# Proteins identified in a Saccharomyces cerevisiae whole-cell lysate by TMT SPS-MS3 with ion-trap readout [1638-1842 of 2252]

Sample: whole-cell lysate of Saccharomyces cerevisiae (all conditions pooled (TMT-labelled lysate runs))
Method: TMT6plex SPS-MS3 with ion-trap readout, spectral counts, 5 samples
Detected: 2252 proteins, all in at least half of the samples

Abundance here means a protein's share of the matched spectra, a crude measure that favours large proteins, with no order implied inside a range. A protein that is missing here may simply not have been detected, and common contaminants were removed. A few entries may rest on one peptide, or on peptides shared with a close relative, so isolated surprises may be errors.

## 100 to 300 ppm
CBP3 – Protein CBP3, mitochondrial
COX5B – Cytochrome c oxidase subunit 5B, mitochondrial
GUT2 – Glycerol-3-phosphate dehydrogenase, mitochondrial
PUS7 – Multisubstrate pseudouridine synthase 7
RBK1 – Ribokinase
RPP1 – Ribonuclease P/MRP protein subunit RPP1
TAF9 – SAGA complex/transcription factor TFIID complex subunit TAF9
TY1B-JR2 – Transposon Ty1-JR2 Gag-Pol polyprotein
YAP1 – AP-1-like transcription factor YAP1

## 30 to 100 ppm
ABD1 – mRNA cap guanine-N(7) methyltransferase
ACL4 – Assembly chaperone of RPL4
AFG3 – Mitochondrial inner membrane m-AAA protease component YTA10
AIM24 – Altered inheritance of mitochondria protein 24, mitochondrial
ALB1 – Ribosome biogenesis protein ALB1
ALG11 – GDP-Man:Man(3)GlcNAc(2)-PP-Dol alpha-1,2-mannosyltransferase
ALG9 – Alpha-1,2-mannosyltransferase ALG9
ALY2 – Arrestin-related trafficking adapter 3
APL2 – AP-1 complex subunit beta-1
APL3 – AP-2 complex subunit alpha
APN1 – Apurinic-apyrimidinic endonuclease 1
ARF2 – ADP-ribosylation factor 2
BET1 – Protein transport protein BET1
BET3 – Trafficking protein particle complex subunit BET3
BIG1 – Protein BIG1
BIM1 – Protein BIM1
BNA5 – Kynureninase
BNI1 – Protein BNI1
BRR2 – Pre-mRNA-splicing helicase BRR2
BUL1 – Ubiquitin ligase-binding protein BUL1
CDC14 – Tyrosine-protein phosphatase CDC14
CDC24 – Cell division control protein 24
CDC25 – Cell division control protein 25
CKB1 – Casein kinase II subunit beta
CKS1 – Cyclin-dependent kinases regulatory subunit
COQ1 – Hexaprenyl pyrophosphate synthase, mitochondrial
CRZ1 – Transcriptional regulator CRZ1
CTF4 – DNA polymerase alpha-binding protein
CTR86 – Ataxin-10 homolog
CUE3 – RQC trigger complex subunit CUE3
CUZ1 – CDC48-associated ubiquitin-like/zinc finger protein 1
CYR1 – Adenylate cyclase
DBP6 – ATP-dependent RNA helicase DBP6
DDI1 – DNA damage-inducible protein 1
DEG1 – tRNA pseudouridine(38/39) synthase
DPP1 – Diacylglycerol pyrophosphate phosphatase 1
DUO1 – DASH complex subunit DUO1
ECM10 – Heat shock protein SSC3, mitochondrial
ECM15 – UPF0045 protein ECM15
ECM32 – Putative ATP-dependent RNA helicase ECM32
EFR3 – Protein EFR3
ENP2 – Ribosome biogenesis protein ENP2
ERG28 – Ergosterol biosynthetic protein 28
ERJ5 – ER-localized J domain-containing protein 5
ERV1 – Mitochondrial FAD-linked sulfhydryl oxidase ERV1
ESC1 – Silent chromatin protein ESC1
ESF2 – Pre-rRNA-processing protein ESF2
EXG1 – Glucan 1,3-beta-glucosidase I/II
FBP26 – Fructose-2,6-bisphosphatase
FDC1 – Ferulic acid decarboxylase 1
FIS1 – Mitochondrial fission 1 protein
FMP10 – Uncharacterized mitochondrial membrane protein FMP10
FOL1 – Folic acid synthesis protein FOL1
FPK1 – Flippase kinase 1
FRQ1 – Calcium-binding protein NCS-1
GCD10 – tRNA (adenine(58)-N(1))-methyltransferase non-catalytic subunit TRM6
GLE2 – mRNA export factor GLE2
GRX7 – Monothiol glutaredoxin-7
GUP1 – Membrane-bound O-acyltransferase GUP1
GYP6 – GTPase-activating protein GYP6
GYP7 – GTPase-activating protein GYP7
HOC1 – Putative glycosyltransferase HOC1
HRB1 – Serine/arginine (SR)-type shuttling mRNA binding protein HRB1
HTZ1 – Histone H2A.Z
IMG1 – Large ribosomal subunit protein bL19m
IMP2' – Sugar utilization regulatory protein IMP2
KEX1 – Pheromone-processing carboxypeptidase KEX1
KIN28 – Serine/threonine-protein kinase KIN28
LAA1 – AP-1 accessory protein LAA1
LDB19 – Protein LDB19
LEU9 – 2-isopropylmalate synthase 2, mitochondrial
LIP5 – Lipoyl synthase, mitochondrial
LNP1 – Endoplasmic reticulum junction formation protein lunapark
MAK3 – N-alpha-acetyltransferase 30
MCM2 – DNA replication licensing factor MCM2
MDJ1 – DnaJ homolog 1, mitochondrial
MIT1 – Transcriptional regulator MIT1
MIX14 – Mitochondrial intermembrane space cysteine motif-containing protein MIX14
MLP2 – Protein MLP2
MMS2 – Ubiquitin-conjugating enzyme variant MMS2
MNS1 – Endoplasmic reticulum mannosyl-oligosaccharide 1,2-alpha-mannosidase
MOB1 – DBF2 kinase activator protein MOB1
MRP21 – Small ribosomal subunit protein bS21m
MRP4 – Small ribosomal subunit protein uS2m
MSC3 – Meiotic sister-chromatid recombination protein 3
NAB3 – Nuclear polyadenylated RNA-binding protein 3
NAB6 – RNA-binding protein NAB6
NAT2 – Putative N-terminal acetyltransferase 2
NCB2 – Negative cofactor 2 complex subunit beta
NGL2 – RNA exonuclease NGL2
NIT3 – Omega-amidase NIT3
NOC3 – Nucleolar complex-associated protein 3
NOP16 – Nucleolar protein 16
NUP84 – Nucleoporin NUP84
NUS1 – Dehydrodolichyl diphosphate synthase complex subunit NUS1
OST5 – Dolichyl-diphosphooligosaccharide--protein glycosyltransferase subunit OST5
PAN3 – PAN2-PAN3 deadenylation complex subunit PAN3
PBN1 – Protein PBN1
PBS2 – MAP kinase kinase PBS2
PCT1 – Choline-phosphate cytidylyltransferase
PDR15 – ATP-dependent permease PDR15
PEP3 – Vacuolar membrane protein PEP3
PEP8 – Carboxypeptidase Y-deficient protein 8
PFF1 – Vacuolar membrane protease
PHO84 – Inorganic phosphate transporter PHO84
PHO91 – Low-affinity phosphate transporter PHO91
PIS1 – CDP-diacylglycerol--inositol 3-phosphatidyltransferase
PNO1 – Pre-rRNA-processing protein PNO1
POL12 – DNA polymerase alpha subunit B
POM34 – Nucleoporin POM34
POP6 – Ribonucleases P/MRP protein subunit POP6
PRC1 – Carboxypeptidase Y
PRS4 – Ribose-phosphate pyrophosphokinase 4
PTA1 – Pre-tRNA-processing protein PTA1
PTC5 – [Pyruvate dehydrogenase [acetyl-transferring]]-phosphatase 1, mitochondrial
PXR1 – Protein PXR1
QCR7 – Cytochrome b-c1 complex subunit 7, mitochondrial
RCR1 – Protein RCR1
RCY1 – Recyclin-1
RGD2 – Rho-GTPase-activating protein RGD2
RIP1 – Cytochrome b-c1 complex subunit Rieske, mitochondrial
ROK1 – ATP-dependent RNA helicase ROK1
RPA12 – DNA-directed RNA polymerase I subunit RPA12
RPC53 – DNA-directed RNA polymerase III subunit RPC4
RPL7B – Large ribosomal subunit protein uL30B
RPS0B – Small ribosomal subunit protein uS2B
RRP43 – Exosome complex component RRP43
RSC2 – Chromatin structure-remodeling complex subunit RSC2
RSC30 – Chromatin structure-remodeling complex protein RSC30
RSC58 – Chromatin structure-remodeling complex protein RSC58
RTT10 – tRNA (34-2'-O)-methyltransferase regulator RTT10
RUP1 – UBA domain-containing protein RUP1
SAN1 – Protein SAN1
SAP190 – SIT4-associating protein SAP190
SCM4 – Protein SCM4
SCT1 – Glycerol-3-phosphate O-acyltransferase 1
SCW10 – Probable family 17 glucosidase SCW10
SDH2 – Succinate dehydrogenase [ubiquinone] iron-sulfur subunit, mitochondrial
SDH5 – Succinate dehydrogenase assembly factor 2, mitochondrial
SDS24 – Protein SDS24
SEC11 – Signal peptidase complex catalytic subunit SEC11
SEC2 – Rab guanine nucleotide exchange factor SEC2
SED4 – Putative guanine nucleotide-exchange factor SED4
SEH1 – Nucleoporin SEH1
SFT1 – Protein transport protein SFT1
SIL1 – Nucleotide exchange factor SIL1
SLF1 – Protein SLF1
SMC2 – Structural maintenance of chromosomes protein 2
SNC1 – Synaptobrevin homolog 1
SNL1 – HSP70 co-chaperone SNL1
SOF1 – Protein SOF1
SOK1 – Protein SOK1
SOL2 – 6-phosphogluconolactonase-like protein 2
SPE2 – S-adenosylmethionine decarboxylase proenzyme
STT4 – Phosphatidylinositol 4-kinase STT4
SUA7 – Transcription initiation factor IIB
SUI1 – Eukaryotic translation initiation factor eIF-1
SVP26 – Protein SVP26
SWI6 – Regulatory protein SWI6
TAF6 – SAGA complex/transcription factor TFIID complex subunit TAF6
TAN1 – tRNA acetyltransferase TAN1
THI7/THI72 – Thiamine transporter
TIF6 – Eukaryotic translation initiation factor 6
TIM17 – Mitochondrial import inner membrane translocase subunit TIM17
TMA16 – Translation machinery-associated protein 16
TMA46 – Translation machinery-associated protein 46
TPO3 – Polyamine transporter 3
TRM11 – tRNA (guanine(10)-N(2))-methyltransferase
TRM44 – tRNA (uracil-O(2)-)-methyltransferase
TRM82 – tRNA (guanine-N(7)-)-methyltransferase non-catalytic subunit TRM82
TUB3 – Tubulin alpha-3 chain
UBA2 – Ubiquitin-activating enzyme E1-like
UBP12 – Ubiquitin carboxyl-terminal hydrolase 12
UBR1 – E3 ubiquitin-protein ligase UBR1
UPF3 – Nonsense-mediated mRNA decay protein 3
URB2 – Nucleolar pre-ribosomal-associated protein 2
URE2 – Transcriptional regulator URE2
UTP6 – U3 small nucleolar RNA-associated protein 6
UTP7 – U3 small nucleolar RNA-associated protein 7
UTR4 – Enolase-phosphatase E1
VAN1 – Mannan polymerase I complex VAN1 subunit
WHI2 – Growth regulation protein
YDL085C-A – SERF-like protein YDL085C-A
YER010C – 4-hydroxy-4-methyl-2-oxoglutarate aldolase
YER152C – Uncharacterized protein YER152C
YGR017W – Uncharacterized protein YGR017W
YHR045W – Putative uncharacterized protein YHR045W
YLH47 – LETM1 domain-containing protein YLH47, mitochondrial
YLL032C – KH domain-containing protein YLL032C
YMR31 – Alpha-ketoglutarate dehydrogenase subunit 4, mitochondrial
YNR034W-A – Uncharacterized protein YNR034W-A
YOR020W-A – Uncharacterized protein YOR020W-A
YOR304C-A – Uncharacterized protein YOR304C-A
YPL191C – Ubiquitin carboxyl-terminal hydrolase MIY1
YRA2 – RNA annealing protein YRA2
YTM1 – Ribosome biogenesis protein YTM1